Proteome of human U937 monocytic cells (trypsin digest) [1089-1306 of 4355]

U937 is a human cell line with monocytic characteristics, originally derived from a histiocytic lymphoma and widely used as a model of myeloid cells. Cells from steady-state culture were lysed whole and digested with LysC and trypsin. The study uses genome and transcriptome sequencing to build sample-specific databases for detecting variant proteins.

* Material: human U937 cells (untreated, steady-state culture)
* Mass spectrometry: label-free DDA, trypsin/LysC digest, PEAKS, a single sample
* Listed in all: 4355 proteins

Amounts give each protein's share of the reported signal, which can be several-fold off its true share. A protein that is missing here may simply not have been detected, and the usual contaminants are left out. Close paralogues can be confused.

rank	gene_name	protein_id	protein	abundance (ppm)
1089	LGALS9	O00182	Galectin-9	100
1090	ITPA	Q9BY32	Inosine triphosphate pyrophosphatase	100
1091	MYL6	P60660	Myosin light polypeptide 6	100
1092	DBI	P07108	Acyl-CoA-binding protein	100
1093	TBCE	Q15813	Tubulin-specific chaperone E	100
1094	RBM12	Q9NTZ6	RNA-binding protein 12	100
1095	MYDGF	Q969H8	Myeloid-derived growth factor	100
1096	NDUFA8	P51970	NADH dehydrogenase [ubiquinone] 1 alpha subcomplex subunit 8	100
1097	GBE1	Q04446	1,4-alpha-glucan-branching enzyme	100
1098	ARL3	P36405	ADP-ribosylation factor-like protein 3	100
1099	BTF3L4	Q96K17	Transcription factor BTF3 homolog 4	100
1100	GMFG	O60234	Glia maturation factor gamma	100
1101	HNRNPR	O43390	Heterogeneous nuclear ribonucleoprotein R	100
1102	PDS5B	Q9NTI5	Sister chromatid cohesion protein PDS5 homolog B	100
1103	BROX	Q5VW32	BRO1 domain-containing protein BROX	100
1104	QPCTL	Q9NXS2	Glutaminyl-peptide cyclotransferase-like protein	100
1105	SRSF1	Q07955	Serine/arginine-rich splicing factor 1	100
1106	IGBP1	P78318	Immunoglobulin-binding protein 1	100
1107	BRD4	O60885	Bromodomain-containing protein 4	100
1108	NANS	Q9NR45	N-acetylneuraminate-9-phosphate synthase	100
1109	FARSB	Q9NSD9	Phenylalanine--tRNA ligase beta subunit	99
1110	OTUB1	Q96FW1	Ubiquitin thioesterase OTUB1	99
1111	ADISSP	Q9GZN8	Adipose-secreted signaling protein	99
1112	USP10	Q14694	Ubiquitin carboxyl-terminal hydrolase 10	99
1113	JPT2	Q9H910	Jupiter microtubule associated homolog 2	99
1114	PEF1	Q9UBV8	Peflin	99
1115	NPTN	Q9Y639	Neuroplastin	99
1116	KBTBD11	O94819	Kelch repeat and BTB domain-containing protein 11	98
1117	DEF6	Q9H4E7	Differentially expressed in FDCP 6 homolog	98
1118	TOMM20	Q15388	Mitochondrial import receptor subunit TOM20 homolog	98
1119	WDR77	Q9BQA1	Methylosome protein WDR77	97
1120	DNASE2	O00115	Deoxyribonuclease-2-alpha	97
1121	RAB8A	P61006	Ras-related protein Rab-8A	97
1122	LACTB2	Q53H82	Endoribonuclease LACTB2	97
1123	CCDC124	Q96CT7	Coiled-coil domain-containing protein 124	97
1124	BST1	Q10588	ADP-ribosyl cyclase/cyclic ADP-ribose hydrolase 2	97
1125	NUP133	Q8WUM0	Nuclear pore complex protein Nup133	96
1126	UTP4	Q969X6	U3 small nucleolar RNA-associated protein 4 homolog	96
1127	LPCAT1	Q8NF37	Lysophosphatidylcholine acyltransferase 1	96
1128	CTPS1	P17812	CTP synthase 1	96
1129	ILKAP	Q9H0C8	Integrin-linked kinase-associated serine/threonine phosphatase 2C	96
1130	CBS	P35520	Cystathionine beta-synthase	96
1131	DNAAF5	Q86Y56	Dynein axonemal assembly factor 5	96
1132	STAU1	O95793	Double-stranded RNA-binding protein Staufen homolog 1	95
1133	GRK2	P25098	Beta-adrenergic receptor kinase 1	95
1134	SNRPD1	P62314	Small nuclear ribonucleoprotein Sm D1	95
1135	SORL1	Q92673	Sortilin-related receptor	95
1136	ELMO1	Q92556	Engulfment and cell motility protein 1	95
1137	MACROD1	Q9BQ69	ADP-ribose glycohydrolase MACROD1	95
1138	XPO7	Q9UIA9	Exportin-7	95
1139	NSDHL	Q15738	Sterol-4-alpha-carboxylate 3-dehydrogenase, decarboxylating	94
1140	TMEM30A	Q9NV96	Cell cycle control protein 50A	94
1141	ABCF2	Q9UG63	ATP-binding cassette sub-family F member 2	94
1142	XAB2	Q9HCS7	Pre-mRNA-splicing factor SYF1	94
1143	DAP3	P51398	Small ribosomal subunit protein mS29	94
1144	FIS1	Q9Y3D6	Mitochondrial fission 1 protein	94
1145	GRWD1	Q9BQ67	Glutamate-rich WD repeat-containing protein 1	94
1146	MAPRE2	Q15555	Microtubule-associated protein RP/EB family member 2	94
1147	PAFAH1B1	P43034	Platelet-activating factor acetylhydrolase IB subunit beta	94
1148	CRTAP	O75718	Cartilage-associated protein	94
1149	SEC62	Q99442	Translocation protein SEC62	93
1150	MAPKAPK3	Q16644	MAP kinase-activated protein kinase 3	93
1151	SELENOF	O60613	Selenoprotein F	93
1152	DCPS	Q96C86	m7GpppX diphosphatase	93
1153	NCSTN	Q92542	Nicastrin	93
1154	LSM3	P62310	U6 snRNA-associated Sm-like protein LSm3	93
1155	MAP2K2	P36507	Dual specificity mitogen-activated protein kinase kinase 2	93
1156	CIAO2A	Q9H5X1	Cytosolic iron-sulfur assembly component 2A	93
1157	PEX19	P40855	Peroxisomal biogenesis factor 19	92
1158	LYZ	P61626	Lysozyme C	92
1159	KIF11	P52732	Kinesin-like protein KIF11	92
1160	CWC22	Q9HCG8	Pre-mRNA-splicing factor CWC22 homolog	92
1161	POLDIP3	Q9BY77	Polymerase delta-interacting protein 3	92
1162	RAE1	P78406	mRNA export factor RAE1	92
1163	SEC61A1	P61619	Protein transport protein Sec61 subunit alpha isoform 1	92
1164	TST	Q16762	Thiosulfate sulfurtransferase	92
1165	CD74	P04233	HLA class II histocompatibility antigen gamma chain	92
1166	SNAP29	O95721	Synaptosomal-associated protein 29	92
1167	MCCC1	Q96RQ3	Methylcrotonoyl-CoA carboxylase subunit alpha, mitochondrial	92
1168	RAD21	O60216	Double-strand-break repair protein rad21 homolog	92
1169	SPTA1	P02549	Spectrin alpha chain, erythrocytic 1	91
1170	RDH11	Q8TC12	Retinol dehydrogenase 11	91
1171	SPCS2	Q15005	Signal peptidase complex subunit 2	91
1172	RP2	O75695	Protein XRP2	91
1173	MAP1S	Q66K74	Microtubule-associated protein 1S	91
1174	TAOK3	Q9H2K8	Serine/threonine-protein kinase TAO3	91
1175	HDAC2	Q92769	Histone deacetylase 2	91
1176	PEX14	O75381	Peroxisomal membrane protein PEX14	91
1177	CTSA	P10619	Lysosomal protective protein	90
1178	RPL7L1	Q6DKI1	Ribosomal protein uL30-like	90
1179	CTNNBL1	Q8WYA6	Beta-catenin-like protein 1	90
1180	ACSL3	O95573	Fatty acid CoA ligase Acsl3	90
1181	NUTF2	P61970	Nuclear transport factor 2	90
1182	SMNDC1	O75940	Survival of motor neuron-related-splicing factor 30	90
1183	UROD	P06132	Uroporphyrinogen decarboxylase	90
1184	PLXNA1	Q9UIW2	Plexin-A1	89
1185	PMM2	O15305	Phosphomannomutase 2	89
1186	TRMT6	Q9UJA5	tRNA (adenine(58)-N(1))-methyltransferase non-catalytic subunit TRM6	89
1187	TFG	Q92734	Protein TFG	89
1188	EDC3	Q96F86	Enhancer of mRNA-decapping protein 3	89
1189	PYM1	Q9BRP8	Partner of Y14 and mago	88
1190	SNTB1	Q13884	Beta-1-syntrophin	88
1191	ALDH1B1	P30837	Aldehyde dehydrogenase X, mitochondrial	88
1192	NDUFAF2	Q8N183	NADH dehydrogenase [ubiquinone] 1 alpha subcomplex assembly factor 2	88
1193	TUBA1C	Q9BQE3	Tubulin alpha-1C chain	88
1194	RBM42	Q9BTD8	RNA-binding protein 42	88
1195	YKT6	O15498	Synaptobrevin homolog YKT6	88
1196	OPA1	O60313	Dynamin-like GTPase OPA1, mitochondrial	87
1197	GTPBP4	Q9BZE4	GTP-binding protein 4	87
1198	PGAM5	Q96HS1	Serine/threonine-protein phosphatase PGAM5, mitochondrial	87
1199	EMC8	O43402	ER membrane protein complex subunit 8	87
1200	MOV10	Q9HCE1	Helicase MOV-10	87
1201	CHCHD4	Q8N4Q1	Mitochondrial intermembrane space import and assembly protein 40	87
1202	PM20D2	Q8IYS1	Xaa-Arg dipeptidase	87
1203	TEX10	Q9NXF1	Testis-expressed protein 10	86
1204	PDAP1	Q13442	28 kDa heat- and acid-stable phosphoprotein	86
1205	ATP2A2	P16615	Sarcoplasmic/endoplasmic reticulum calcium ATPase 2	86
1206	EEA1	Q15075	Early endosome antigen 1	86
1207	WDR5	P61964	WD repeat-containing protein 5	86
1208	COX6C	P09669	Cytochrome c oxidase subunit 6C	86
1209	FHOD1	Q9Y613	FH1/FH2 domain-containing protein 1	86
1210	DDX24	Q9GZR7	ATP-dependent RNA helicase DDX24	86
1211	UBE2V2	Q15819	Ubiquitin-conjugating enzyme E2 variant 2	85
1212	SEC23B	Q15437	Protein transport protein Sec23B	85
1213	PMVK	Q15126	Phosphomevalonate kinase	85
1214	CAPN2	P17655	Calpain-2 catalytic subunit	85
1215	CMPK1	P30085	UMP-CMP kinase	85
1216	AHCTF1	Q8WYP5	Protein ELYS	85
1217	STUB1	Q9UNE7	E3 ubiquitin-protein ligase CHIP	85
1218	EMC1	Q8N766	ER membrane protein complex subunit 1	85
1219	OSBPL8	Q9BZF1	Oxysterol-binding protein-related protein 8	84
1220	HCLS1	P14317	Hematopoietic lineage cell-specific protein	84
1221	NDUFS1	P28331	NADH-ubiquinone oxidoreductase 75 kDa subunit, mitochondrial	84
1222	CPSF2	Q9P2I0	Cleavage and polyadenylation specificity factor subunit 2	84
1223	NAXE	Q8NCW5	NAD(P)H-hydrate epimerase	84
1224	CPSF3	Q9UKF6	Cleavage and polyadenylation specificity factor subunit 3	84
1225	SLTM	Q9NWH9	SAFB-like transcription modulator	84
1226	EHD1	Q9H4M9	EH domain-containing protein 1	83
1227	RRS1	Q15050	Ribosome biogenesis regulatory protein homolog	83
1228	YLPM1	P49750	YLP motif-containing protein 1	83
1229	AIMP2	Q13155	Aminoacyl tRNA synthase complex-interacting multifunctional protein 2	83
1230	CDKN2AIP	Q9NXV6	CDKN2A-interacting protein	82
1231	ARPC4	P59998	Actin-related protein 2/3 complex subunit 4	82
1232	ZNF706	Q9Y5V0	Zinc finger protein 706	82
1233	RPIA	P49247	Ribose-5-phosphate isomerase	82
1234	UGDH	O60701	UDP-glucose 6-dehydrogenase	82
1235	GALNT2	Q10471	Polypeptide N-acetylgalactosaminyltransferase 2	82
1236	ZFP36L2	P47974	mRNA decay activator protein ZFP36L2	82
1237	CD63	P08962	CD63 antigen	82
1238	METAP1	P53582	Methionine aminopeptidase 1	82
1239	TFAM	Q00059	Transcription factor A, mitochondrial	82
1240	ATP2A3	Q93084	Sarcoplasmic/endoplasmic reticulum calcium ATPase 3	82
1241	DR1	Q01658	Protein Dr1	82
1242	EIF2A	Q9BY44	Eukaryotic translation initiation factor 2A	82
1243	PVR	P15151	Poliovirus receptor	81
1244	TM9SF2	Q99805	Transmembrane 9 superfamily member 2	81
1245	KIF22	Q14807	Kinesin-like protein KIF22	81
1246	NCAPG	Q9BPX3	Condensin complex subunit 3	81
1247	EIF3M	Q7L2H7	Eukaryotic translation initiation factor 3 subunit M	81
1248	GFPT1	Q06210	Glutamine--fructose-6-phosphate aminotransferase [isomerizing] 1	81
1249	MEPCE	Q7L2J0	7SK snRNA methylphosphate capping enzyme	81
1250	DHTKD1	Q96HY7	2-oxoadipate dehydrogenase complex component E1	81
1251	OSBP	P22059	Oxysterol-binding protein 1	81
1252	PWP2	Q15269	Periodic tryptophan protein 2 homolog	81
1253	IPO9	Q96P70	Importin-9	80
1254	DTD1	Q8TEA8	D-aminoacyl-tRNA deacylase 1	80
1255	APPL1	Q9UKG1	DCC-interacting protein 13-alpha	80
1256	CAPNS1	P04632	Calpain small subunit 1	80
1257	PLAA	Q9Y263	Phospholipase A-2-activating protein	80
1258	SNX6	Q9UNH7	Sorting nexin-6	80
1259	APOBR	Q0VD83	Apolipoprotein B receptor	80
1260	BYSL	Q13895	Bystin	80
1261	SIN3A	Q96ST3	Paired amphipathic helix protein Sin3a	80
1262	MT-ATP6	P00846	ATP synthase F(0) complex subunit a	80
1263	EDC4	Q6P2E9	Enhancer of mRNA-decapping protein 4	80
1264	TBL2	Q9Y4P3	Transducin beta-like protein 2	80
1265	LSM14A	Q8ND56	Protein LSM14 homolog A	79
1266	CIAO1	O76071	Probable cytosolic iron-sulfur protein assembly protein CIAO1	79
1267	RASA3	Q14644	Ras GTPase-activating protein 3	79
1268	HGH1	Q9BTY7	Protein HGH1 homolog	79
1269	ECPAS	Q5VYK3	Proteasome adapter and scaffold protein ECM29	79
1270	PRIM2	P49643	DNA primase large subunit	79
1271	SAMM50	Q9Y512	Sorting and assembly machinery component 50 homolog	79
1272	MKI67	P46013	Proliferation marker protein Ki-67	79
1273	RNF114	Q9Y508	E3 ubiquitin-protein ligase RNF114	79
1274	HCK	P08631	Tyrosine-protein kinase HCK	78
1275	PYGB	P11216	Glycogen phosphorylase, brain form	78
1276	MAP2K1	Q02750	Dual specificity mitogen-activated protein kinase kinase 1	78
1277	CD36	P16671	Platelet glycoprotein 4	78
1278	H2AX	P16104	Histone H2AX	78
1279	MOGS	Q13724	Mannosyl-oligosaccharide glucosidase	78
1280	GTSF1	Q8WW33	Gametocyte-specific factor 1	78
1281	PFDN4	Q9NQP4	Prefoldin subunit 4	78
1282	SUN2	Q9UH99	SUN domain-containing protein 2	78
1283	PSMB5	P28074	Proteasome subunit beta type-5	78
1284	PGM2	Q96G03	Phosphopentomutase	78
1285	PIK3CD	O00329	Phosphatidylinositol 4,5-bisphosphate 3-kinase catalytic subunit delta isoform	78
1286	UBXN4	Q92575	UBX domain-containing protein 4	78
1287	RAB1B	Q9H0U4	Ras-related protein Rab-1B	77
1288	ARRB1	P49407	Beta-arrestin-1	77
1289	TRIP13	Q15645	Pachytene checkpoint protein 2 homolog	77
1290	PPP1R10	Q96QC0	Serine/threonine-protein phosphatase 1 regulatory subunit 10	77
1291	SETD3	Q86TU7	Actin-histidine N-methyltransferase	77
1292	RELA	Q04206	Transcription factor p65	77
1293	NUDT1	P36639	Oxidized purine nucleoside triphosphate hydrolase	77
1294	FHL3	Q13643	Four and a half LIM domains protein 3	77
1295	NDUFS2	O75306	NADH dehydrogenase [ubiquinone] iron-sulfur protein 2, mitochondrial	77
1296	CTSB	P07858	Cathepsin B	77
1297	PPP5C	P53041	Serine/threonine-protein phosphatase 5	77
1298	PRPF3	O43395	U4/U6 small nuclear ribonucleoprotein Prp3	77
1299	MRPS9	P82933	Small ribosomal subunit protein uS9m	77
1300	WDR46	O15213	WD repeat-containing protein 46	76
1301	USO1	O60763	General vesicular transport factor p115	76
1302	ACADM	P11310	Medium-chain specific acyl-CoA dehydrogenase, mitochondrial	76
1303	CDK5	Q00535	Cyclin-dependent kinase 5	76
1304	GGCT	O75223	Gamma-glutamylcyclotransferase	76
1305	UBR5	O95071	E3 ubiquitin-protein ligase UBR5	76
1306	SHMT2	P34897	Serine hydroxymethyltransferase, mitochondrial	76